LOC100813286 (Methanethiol oxidase) in Glycine max [I1K3R6]

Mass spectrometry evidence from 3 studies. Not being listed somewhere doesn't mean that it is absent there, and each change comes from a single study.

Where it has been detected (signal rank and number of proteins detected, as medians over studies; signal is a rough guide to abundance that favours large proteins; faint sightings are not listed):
- alternative protein food  no. 190 of 4300 (1 study)
- miso (microbial community with Glycine max)  no. 110 of 1200 (1 study)
- tofu  no. 130 of 1300 (1 study)
- seed  no. 950 of 3500 (1 study)
- tempeh (microbial community with Glycine max)  no. 610 of 1100 (1 study)